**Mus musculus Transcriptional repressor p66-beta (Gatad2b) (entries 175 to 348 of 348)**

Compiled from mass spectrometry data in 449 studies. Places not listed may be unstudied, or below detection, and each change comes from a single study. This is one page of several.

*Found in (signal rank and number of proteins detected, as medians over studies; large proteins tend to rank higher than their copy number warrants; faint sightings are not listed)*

* blood basophils | #2200 of 3700 (1 study)
* cerebral cortex | #3000 of 6800 (5 studies, 2500 to 3500)
* heart left ventricle | #2700 of 5000 (1 study)
* cortico-hippocampal neurons | #2300 of 3800 (1 study)
* distal colon | #3000 of 6000 (1 study)
* prefrontal cortex | #2900 of 5600 (4 studies, 2200 to 3300)
* stomach | #3400 of 7700 (3 studies, 3300 to 4000)
* round spermatids | #3200 of 7000 (1 study)
* neuroblastoma tumor | #3500 of 8200 (2 studies, 3300 to 3700)
* glomerular endothelial cells | #2500 of 4000 (1 study)
* hippocampal neurons | #3300 of 7300 (2 studies, 2900 to 3700)
* dentate gyrus | #2700 of 4700 (1 study)
* aorta | #2700 of 4600 (2 studies, 2200 to 3100)
* iKras PDAC cells | #2800 of 5100 (1 study)
* γδT17 cells | #3100 of 6100 (1 study)
* colon | #3400 of 7500 (5 studies, 990 to 4300)
* heart | #3200 of 6500 (3 studies, 2300 to 4500)
* gonadal adipose tissue | #3200 of 6400 (1 study)
* hippocampal CA pyramidal cell layer | #2500 of 3800 (1 study)
* kidney glomerulus | #3800 of 8800 (1 study)
* kidney | #3300 of 6800 (5 studies, 2500 to 4500)
* liver | #3200 of 6200 (30 studies, middle half 2400 to 4000)
* Hepa 1-6 cells | #3200 of 6100 (2 studies, 2700 to 3600)
* jejunum | #3300 of 6700 (2 studies, 2200 to 4400)
* cortical cultures (Mus musculus with Human alphaherpesvirus 1) | #2600 of 4100 (1 study)
* small intestine | #2900 of 5200 (1 study)
* cultured microglia | #3500 of 7000 (1 study)
* testis | #3800 of 8400 (3 studies, 2000 to 4500)
* lung | #3300 of 6300 (13 studies, middle half 2700 to 3600)
* brain endothelial cells | #3100 of 5500 (3 studies, 1700 to 4100)
* late 2-cell embryo | #3000 of 5200 (2 studies, 3000 to 3100)
* lung neutrophils | #2700 of 3800 (1 study)
* subcutaneous white adipose tissue | #3600 of 7100 (2 studies, 3300 to 4000)
* tenocytes | #3400 of 6200 (1 study)
* MIN6 cells | #4000 of 8300 (1 study)
* blood myeloid cells | #3400 of 6000 (1 study)
* peritoneal mast cells | #3000 of 4700 (1 study)
* liver-recruited macrophages | #3000 of 4600 (1 study)
* subcutaneous adipose tissue | #3500 of 6200 (2 studies, 1800 to 5200)
* skin fibroblasts | #3300 of 5400 (1 study)
* left atrium | #3400 of 5300 (2 studies, 3200 to 3500)
* right atrium | #3400 of 5500 (2 studies, 3300 to 3600)
* Paneth cells | #3200 of 4600 (1 study)
* pancreas | #4200 of 7900 (1 study)
* diaphragm | #3700 of 6100 (1 study)
* left ventricle | #3500 of 5200 (2 studies, 3400 to 3600)
* hepatocytes | #3900 of 6600 (3 studies, 2500 to 4500)
* adipose tissue | #3900 of 6500 (1 study)
* thalamus | #4600 of 8800 (1 study)
* right ventricle | #3500 of 5100 (1 study)
* splenic red pulp macrophages | #4000 of 6400 (1 study)
* visceral adipose tissue | #4000 of 6300 (2 studies, 2700 to 5300)
* cancer-associated fibroblasts | #3800 of 5500 (1 study)
* sciatic nerve | #4300 of 7000 (3 studies, 4200 to 4400)
* hypothalamus | #4200 of 6700 (4 studies, 3500 to 5000)
* N9 microglia | #4200 of 6300 (1 study)
* dorsal root ganglion | #5000 of 8800 (2 studies, 5000 to 5100)
* kidney tubules | #4500 of 6600 (1 study)
* gonadal white adipocytes | #5100 of 7600 (1 study)
* spinal cord macrophages | #5600 of 8400 (1 study)

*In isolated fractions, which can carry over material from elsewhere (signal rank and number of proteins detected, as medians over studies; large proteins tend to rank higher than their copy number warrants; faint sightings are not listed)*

* embryonic fibroblasts, chromatin gradient fraction 2 | #67 of 1900 (1 study)
* primary neurons, culture medium | #39 of 470 (1 study)
* forebrain excitatory neurons, nucleus | #110 of 2100 (1 study)
* embryonic fibroblasts, chromatin gradient fraction 3 | #100 of 990 (1 study)
* early differentiated embryonic stem cells, chromatin | #310 of 4200 (1 study)
* brain, pericentric heterochromatin | #340 of 2800 (1 study)
* epiblast stem cells, chromatin | #520 of 4000 (1 study)
* embryonic stem cells, nucleus | #590 of 4900 (2 studies, 540 to 640)
* embryonic stem cells, mitotic chromosomes | #490 of 3100 (1 study)
* C2C12 cells, nucleus | #680 of 5800 (1 study)
* embryonic stem cells, chromatin | #540 of 3400 (6 studies, 360 to 1000)
* embryonic stem cells, nuclear extract | #540 of 3200 (2 studies, 400 to 680)
* brain, nucleus | #540 of 3100 (1 study)
* RAW264.7 cells, phagosomes | #650 of 2800 (1 study)
* iKras PDAC cells, RNA-bound proteins (OOPS interface) | #640 of 2200 (1 study)
* pluripotent stem cells, chromatin | #1000 of 5600 (1 study)
* T-cell blasts, exosomes | #870 of 3100 (1 study)
* T-cell blasts, T-cell immunological synaptosomes | #970 of 3300 (1 study)
* bone marrow, membranes | #2500 of 8500 (1 study)

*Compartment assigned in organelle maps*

* nucleus | kidney, RAW264.7 cells

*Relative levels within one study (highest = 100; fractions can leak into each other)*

* blastocyst 100, MII oocytes 68, late 1-cell embryo 65, morula 63, down to late 2-cell embryo 30
* brain pericentric heterochromatin 100, brain nucleus 50, liver pericentric heterochromatin 12, liver nucleus 5
* tendon 100, muscle-tendon junction 39, skeletal muscle 14
* microglia 100, BV-2 cells 19, cultured microglia 12
* paw skin 100, sciatic nerve 45, dorsal root ganglion 39, dorsal spinal cord 33
* fractions of neural stem cells: nucleus 100, whole 14, cytosol 2

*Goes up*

* 8-cell embryo vs 4-cell embryo [mouse oocytes and preimplantation embryos]: 1.7× (n=3)
* blastocyst vs full-grown oocyte [blastocysts from C57BL/6J female x PWK/PhJ male mice, cultured in vitro from 8-cell embryos vs full-grown oocytes of C57BL/6J female mice]: quantified only in Blastocyst (n=2)
* wild-type C. rodentium-attached cells (6 dpi) vs uninfected [EpCAM+ colonic epithelial cells sorted from distal colon of C57BL/6 mice]: 1.3× (n=3)
* CRM12 C. rodentium-attached cells (6 dpi) vs uninfected [EpCAM+ colonic epithelial cells sorted from distal colon of C57BL/6 mice]: 1.4× (n=3)
* high-fat diet-induced obesity vs chow-fed control [inguinal white adipose tissue of adult male C57BL/6J mice]: 2.9× (n=5)
* liver-specific Uox knockout vs control [kidney of mice with hepatocyte-specific Uox deletion and control mice]: 1.6× (n=6)
* 4F mini-oocytes (day 21) vs in vivo fully grown oocytes [oocyte-like cells (mini-oocytes) induced in culture from mouse embryonic stem cells vs fully grown oocytes collected from ovaries of mice]: 9.1× (n=3)
* 8F mini-oocytes (day 21) vs in vivo fully grown oocytes [oocyte-like cells (mini-oocytes) induced in culture from mouse embryonic stem cells vs fully grown oocytes collected from ovaries of mice]: 8.3× (n=3)
* round spermatids vs late diplotene spermatocytes [sorted male germ cells from mouse testis]: 1.6× (n=3)

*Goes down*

* TLR9 ligand added vs none, in wild-type B cells stimulated with anti-IgM and anti-CD40 [splenic CD23+ B cells from mice, purified and stimulated in vitro]: 1.4× (n=4)
* TLR9 ligand added vs none, in Rock1 knockout B cells stimulated with anti-IgM and anti-CD40 [splenic CD23+ B cells from mice, purified and stimulated in vitro]: 1.4× (n=4)
* quizartinib (24 h) vs untreated [mouse Ba/F3 cells expressing FLT3-ITD with the insertion in the juxtamembrane domain]: 1.5× (n=4)
* FOXO inhibitor vs none, both with L-carnitine under mTOR inhibitor for 5 days [single pre-implantation mouse embryos]: 1.6× (n=5)
* Compound 27 Elovl1 inhibitor (7 days) vs vehicle [membrane fraction of bone marrow cells from INR leukemic mice co-cultured with bone marrow endothelial cells]: 2.4× (n=3)
* 4 weeks vs 1 week of age [brain of C57BL/6J mice]: 1.5× (n=9)
* cycloheximide (12 h) vs untreated (12 h) [cultured early preimplantation embryos of mice]: 3.7× (n=2)
* 2iL to serum/LIF for 7 days vs 2iL [mouse E14Tg2a embryonic stem cells]: 1.6× (n=3)
* hypoxia (10% O2) 48 h vs normoxia [mouse HL-1 cardiomyocyte cells]: 2.2× (n=3)
* day 4 neutrophils vs day 0 progenitors, control cells [neutrophils differentiated from mouse Hoxb8 cells for 4 days vs mouse Hoxb8 cell-derived progenitors, before differentiation]: 3.6× (n=3)
* Pam3CSK4 (100 ng/mL, 6 h) vs untreated [immortalized bone-marrow-derived macrophages from mice]: 2× (n=3)
* extracellular Kdo2-lipid A (1 ng/mL, 24 h) vs untreated [immortalized bone-marrow-derived macrophages from mice]: 1.6× (n=3)
* Pam3CSK4 priming then transfected Kdo2-lipid A vs untreated [immortalized bone-marrow-derived macrophages from mice]: 1.7× (n=3)
* Pam3CSK4 priming then transfected lipid IVa vs untreated [immortalized bone-marrow-derived macrophages from mice]: 2× (n=3)
* differentiated enterocyte-like state (Wnt inhibition with IWP-2) vs crypt-like state (Wnt stimulation with CHIR99021) [mini-gut organoids grown from mouse Lgr5+ intestinal stem cells in Matrigel]: 2.2× (n=3)
* differentiated (Wnt inhibition, IWP-2) vs crypt-like (Wnt stimulation, CHIR99021) [mini-gut organoids grown in Matrigel from mouse Lgr5+ intestinal stem cells]: 2.2× (n=3)
* 4 weeks vs 1 week of age [kidney of C57BL/6J mice]: 2.7× (n=10)
* late 2-cell embryo vs late 1-cell embryo [mouse oocytes and preimplantation embryos]: 2.2× (n=3)
* 4 weeks vs 1 week of age [liver of C57BL/6J mice]: 1.6× (n=10)
* IgE and IL-4 vs untreated [cultured primary mouse mast cells]: 1.7× (n=4)
* IgE, IL-4 and IL-33 vs untreated [cultured primary mouse mast cells]: 1.7× (n=4)
* Cln3Δex7/8 homozygous vs control, at 12 months of age [acutely isolated (CD11b MACS) microglia from mice]: 1.5× (n=4)
* valinomycin vs vehicle [mouse NIH-3T3 fibroblasts]: 2.4× (n=3)
* cycloheximide vs control [mouse NIH/3T3 fibroblasts]: 1.6× (n=4)
* postnatal day 15 vs day 10 [oocytes isolated from mouse ovaries]: 2.2× (n=6)
* beta-cell Vps41 knockout vs floxed control [pancreatic islets of female mice]: 1.6× (n=3)
* early diplotene vs late pachytene spermatocytes [sorted male germ cells from mouse testis]: 1.8× (n=3)
* HDAC1 knockout vs wild type, under classical Th2 polarisation [in vitro polarised CD4+ T cells from spleen and lymph nodes of mice]: 1.8× (n=4)
* HDAC1 knockout vs wild type, under pathogenic Th2 polarisation [in vitro polarised CD4+ T cells from spleen and lymph nodes of mice]: 1.8× (n=3)

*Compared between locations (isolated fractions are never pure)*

* dentate gyrus granule cells vs CA pyramidal cells [Mus musculus]: 3.8× higher (n=2)
* nuclear extract vs cytosolic fraction [fractions of E14 mouse embryonic stem cells]: 7.6× higher (n=2)
* nucleus vs whole cell input [mouse neural stem cells]: 7.2× higher (n=4)
* nucleus vs cytosol [mouse neural stem cells]: 50× higher (n=4)
* podocytes vs endothelial cells [Mus musculus]: 2.5× lower (n=5)
* epithelial cell-enriched fraction vs whole jejunum tissue [Mus musculus]: 1.8× higher (n=9)
* TIS vs parental cell lysate [Mus musculus T-cell blasts]: 3.8× higher (n=3)
* exosomes vs parental cell lysate [Mus musculus T-cell blasts]: 3.8× higher (n=3)
* TIS vs parental cell lysate [Mus musculus T-cell blasts]: 2.5× higher (n=3)
* exosomes vs parental cell lysate [Mus musculus T-cell blasts]: 11× higher (n=3)
* tendon vs central muscle [soleus muscle of mice, dissected into parts]: 7× higher (n=4)

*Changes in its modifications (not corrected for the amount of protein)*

* S123 phosphorylation (Q8VHR5): EPO vs untreated, wild-type JAK2 [mouse Ba/F3 pro-B cells expressing JAK2]: 2× lower (n=4)
* S123 phosphorylation (Q8VHR5): ruxolitinib and EPO vs EPO alone, wild-type JAK2 [mouse Ba/F3 pro-B cells expressing JAK2]: 1.7× higher (n=4)
* S123 phosphorylation (Q8VHR5): day 3 vs day 1 after plating, Erk1 R84H [mouse NIH3T3 cell clones stably expressing human Erk1]: 5.1× higher (n=3)
* S123 phosphorylation (Q8VHR5): day 3 vs day 1 after plating, Erk1 R84S [mouse NIH3T3 cell clones stably expressing human Erk1]: 2.5× higher (n=3)
* S123 phosphorylation (Q8VHR5): Fgfr2 lacking exon 18 overexpression vs GFP [mouse NMuMG mammary epithelial cells stably expressing the indicated construct]: 2× lower (n=4)
* S130 phosphorylation (Q8VHR5): EPO vs untreated, wild-type JAK2 [mouse Ba/F3 pro-B cells expressing JAK2]: 1.5× lower (n=4)
* S130 phosphorylation (Q8VHR5): ruxolitinib and EPO vs EPO alone, wild-type JAK2 [mouse Ba/F3 pro-B cells expressing JAK2]: 1.8× higher (n=4)
* S136 phosphorylation (Q8VHR5): ruxolitinib and EPO vs EPO alone, wild-type JAK2 [mouse Ba/F3 pro-B cells expressing JAK2]: 1.8× higher (n=4)
* S136 phosphorylation (Q8VHR5): 72 h of epiblast-like cell induction vs untreated [mouse embryonic stem cells (E14TG2a) differentiated towards epiblast-like cells]: 2.4× lower (n=4)
* S17 phosphorylation (Q8VHR5): pilocarpine-induced status epilepticus vs mock treatment, both 4 h after, diazepam given to both [hippocampus of adult male C57BL/6N mice]: 1.3× lower (n=4)
* S335 phosphorylation (Q8VHR5): insulin (100 nM, 10 min) vs no insulin, in control cells [mouse 3T3-L1 adipocytes differentiated in culture]: 4.2× higher (n=6)
* S335 phosphorylation (Q8VHR5): insulin (100 nM, 10 min) vs no insulin, in TNF-treated cells [mouse 3T3-L1 adipocytes differentiated in culture]: 2.7× higher (n=4)
* S335 phosphorylation (Q8VHR5): insulin (100 nM, 10 min) vs no insulin, in antimycin A-treated cells [mouse 3T3-L1 adipocytes differentiated in culture]: 2.3× higher (n=4)
* S335 phosphorylation (Q8VHR5): chronic insulin vs untreated, both insulin-stimulated [mouse 3T3-L1 adipocytes differentiated in culture]: 2.2× lower (n=4); this study has 2 more such comparisons
* S335 phosphorylation (Q8VHR5): EPO vs untreated, wild-type JAK2 [mouse Ba/F3 pro-B cells expressing JAK2]: 1.5× higher (n=4)
* S335 phosphorylation (Q8VHR5): ruxolitinib and EPO vs EPO alone, wild-type JAK2 [mouse Ba/F3 pro-B cells expressing JAK2]: 1.9× lower (n=4)
* S335 phosphorylation (Q8VHR5): quizartinib (24 h) vs untreated [mouse Ba/F3 cells expressing FLT3-ITD with the insertion in the juxtamembrane domain]: 2.2× lower (n=4)
* S335 phosphorylation (Q8VHR5): 32 °C vs 37 °C, both in 350 mOsm/l medium [quiescent primary lung fibroblasts from mice, grown to confluence in culture]: 1.6× higher (n=2)
* S339 phosphorylation (Q8VHR5): BCNU and auranofin (2 h) vs untreated, both stimulated with insulin [3T3-L1 adipocytes differentiated in culture from fibroblasts]: 2.7× higher (n=4)
* S339 phosphorylation (Q8VHR5): insulin stimulation vs no insulin, both untreated [3T3-L1 adipocytes differentiated in culture from fibroblasts]: 3.4× higher (n=4)
* S339 phosphorylation (Q8VHR5): LY2090314 (100 nM, 20 min) vs DMSO [mouse 3T3-L1 adipocytes differentiated in culture]: 1.9× lower (n=4)
* S339 phosphorylation (Q8VHR5): insulin (100 nM, 10 min) vs no insulin, in control cells [mouse 3T3-L1 adipocytes differentiated in culture]: 4.3× higher (n=6)
* S339 phosphorylation (Q8VHR5): insulin (100 nM, 10 min) vs no insulin, in dexamethasone-treated cells [mouse 3T3-L1 adipocytes differentiated in culture]: 5.2× higher (n=4)
* S339 phosphorylation (Q8VHR5): insulin (100 nM, 10 min) vs no insulin, in MPQ-treated cells [mouse 3T3-L1 adipocytes differentiated in culture]: 4.1× higher (n=4); this study has 3 more such comparisons
* S339 phosphorylation (Q8VHR5): EPO vs untreated, wild-type JAK2 [mouse Ba/F3 pro-B cells expressing JAK2]: 2.1× higher (n=4)
* S339 phosphorylation (Q8VHR5): ruxolitinib and EPO vs EPO alone, wild-type JAK2 [mouse Ba/F3 pro-B cells expressing JAK2]: 3× lower (n=4)
* S339 phosphorylation (Q8VHR5): 4OHT induction of cRAF-ErT2 (2 h) vs non-induced, both with DMSO [Erk1-knockout, Erk2-null mouse embryonic stem cells expressing analogue-sensitive Erk2 Q103A and inducible cRAF-ErT2]: 1.8× higher (n=3)
* S339 phosphorylation (Q8VHR5): 1-NM-PP1 vs DMSO pretreatment, both with 4OHT induction [Erk1-knockout, Erk2-null mouse embryonic stem cells expressing analogue-sensitive Erk2 Q103A and inducible cRAF-ErT2]: 1.9× lower (n=3)
* S487 phosphorylation (Q8VHR5): antimycin A vs untreated, both insulin-stimulated [mouse 3T3-L1 adipocytes differentiated in culture]: 1.7× lower (n=4)
* S487 phosphorylation (Q8VHR5): p38a deletion (4-hydroxytamoxifen) vs ethanol vehicle [mouse mammary tumour cells with a conditional p38a (Mapk14) allele, SILAC-labelled cultures, phosphopeptide-enriched]: 1.5× higher (n=7)
* S487 phosphorylation (Q8VHR5): day 3 vs day 1 after plating, wild-type Erk1 [mouse NIH3T3 cell clones stably expressing human Erk1]: 2.3× lower (n=3)
* S487 phosphorylation (Q8VHR5): day 3 vs day 1 after plating, Erk1 R84H [mouse NIH3T3 cell clones stably expressing human Erk1]: 4.8× lower (n=3)
* S487 phosphorylation (Q8VHR5): BVD-523 vs no inhibitor, Erk1 R84S, day 3 [mouse NIH3T3 cell clones stably expressing human Erk1]: 2.9× lower (n=3)
* S589 phosphorylation (Q8VHR5): EPO vs untreated, wild-type JAK2 [mouse Ba/F3 pro-B cells expressing JAK2]: 2× higher (n=4)
* S589 phosphorylation (Q8VHR5): ruxolitinib and EPO vs EPO alone, wild-type JAK2 [mouse Ba/F3 pro-B cells expressing JAK2]: 1.8× lower (n=4)
* T121 phosphorylation (Q8VHR5): EPO vs untreated, wild-type JAK2 [mouse Ba/F3 pro-B cells expressing JAK2]: 1.9× lower (n=4)
* T121 phosphorylation (Q8VHR5): ruxolitinib and EPO vs EPO alone, wild-type JAK2 [mouse Ba/F3 pro-B cells expressing JAK2]: 1.8× higher (n=4)
* T121 phosphorylation (Q8VHR5): 72 h of epiblast-like cell induction vs untreated [mouse embryonic stem cells (E14TG2a) differentiated towards epiblast-like cells]: 2.2× lower (n=4)
* T121 phosphorylation (Q8VHR5): day 3 vs day 1 after plating, Erk1 R84H [mouse NIH3T3 cell clones stably expressing human Erk1]: 3.9× higher (n=3)